**Map2k3 (mitogen-activated protein kinase kinase) in Rattus norvegicus [B1H230]**

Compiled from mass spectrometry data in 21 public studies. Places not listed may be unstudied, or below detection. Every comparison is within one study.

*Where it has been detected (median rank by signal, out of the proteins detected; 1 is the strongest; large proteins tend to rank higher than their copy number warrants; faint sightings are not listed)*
  plantaris muscle	#620 of 1100 (1 study)
  right ventricle	#1700 of 5300 (1 study)
  NR8383 cells	#2000 of 6000 (1 study)
  left ventricle	#1900 of 5400 (1 study)
  heart left ventricle	#1600 of 3400 (3 studies, 990 to 1700)
  INS-1 cells	#2000 of 5000 (1 study)
  heart	#2100 of 4500 (6 studies, 1100 to 2900)
  cultured neuronal cells	#2500 of 6300 (1 study)
  INS-1E cells	#3300 of 10000 (1 study)
  right atrium	#2600 of 5700 (1 study)
  left atrium	#2700 of 5600 (1 study)
  PC12 cells	#2300 of 3900 (1 study)
  skeletal muscle	#2300 of 3400 (1 study)
  frontal cortex	#4000 of 6700 (1 study)
  heart primordium	#4700 of 7200 (1 study)
  primitive heart tube	#4800 of 7100 (1 study)

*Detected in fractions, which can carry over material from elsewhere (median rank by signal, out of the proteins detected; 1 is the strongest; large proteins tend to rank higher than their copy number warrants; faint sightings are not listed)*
  INS-1E cells, cytoplasm	#1500 of 6800 (1 study)

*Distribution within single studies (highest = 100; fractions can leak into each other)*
  right ventricle 100, left ventricle 86, left atrium 36, right atrium 34
  fractions of INS-1E cells: cytoplasm 100, whole 30, nucleus 1

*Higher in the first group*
  liver microsomal fraction of adult male Wistar rats; morphine (10 mg/kg daily, 10 days) vs saline control: 1.6-fold (n=3)

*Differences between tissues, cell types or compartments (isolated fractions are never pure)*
  Rattus norvegicus INS-1E cells; cytoplasm vs total lysate: 2.5-fold higher (n=3)
  Rattus norvegicus INS-1E cells; nucleus vs total lysate: 24-fold lower (n=3)
  heart tissue of rats; left atrium vs left ventricle: 2.1-fold lower (n=3)
  heart tissue of rats; right atrium vs right ventricle: 2.6-fold lower (n=3)
  Rattus norvegicus; leg muscle vs kidney: 4.4-fold higher (n=4)

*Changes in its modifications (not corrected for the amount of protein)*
  S3 and/or S7 phosphorylation (B1H230): differentiated rat L6 myotubes; hyperosmotic stress vs untreated: 3.5-fold higher (n=3)